Title: 5572582 Proteasome subunit alpha type in Aedes aegypti

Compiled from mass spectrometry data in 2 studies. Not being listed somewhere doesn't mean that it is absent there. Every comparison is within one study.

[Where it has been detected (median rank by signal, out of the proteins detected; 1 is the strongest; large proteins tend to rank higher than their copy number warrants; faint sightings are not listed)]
- Aag-2 cells  rank 94 of 1400 (1 study)
- Aag-2 cells (Aedes aegypti with Chikungunya virus)  rank 100 of 1300 (1 study)
- testis (Aedes aegypti with Wolbachia pipientis)  rank 320 of 2400 (1 study)
- embryo (Aedes aegypti with Wolbachia pipientis)  rank 340 of 1000 (1 study)